== SUMO2 (Small ubiquitin-related modifier 2) in Bos taurus ==

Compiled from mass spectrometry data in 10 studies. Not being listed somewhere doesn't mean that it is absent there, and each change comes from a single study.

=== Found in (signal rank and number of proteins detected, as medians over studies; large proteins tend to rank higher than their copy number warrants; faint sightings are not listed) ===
rumen wall [#200 of 560 (1 study)]
MDBK cells [#900 of 3100 (1 study)]
corpus luteum [#710 of 1700 (1 study)]
MDBK cells (Bos taurus with Caprine alphaherpesvirus 1) [#990 of 3100 (1 study)]
8-12 cell embryo [#770 of 1600 (1 study)]
embryo [#840 of 1700 (1 study)]
blastocyst [#1100 of 2000 (1 study)]
myoblasts [#2000 of 4800 (1 study)]
kidney [#2300 of 5200 (1 study)]
sperm [#1600 of 2500 (1 study)]
arcuate nucleus [#2400 of 4300 (1 study)]

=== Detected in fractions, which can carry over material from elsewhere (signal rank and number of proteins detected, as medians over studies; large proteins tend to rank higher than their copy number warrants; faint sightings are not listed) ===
heart, mitochondria [#850 of 3500 (1 study)]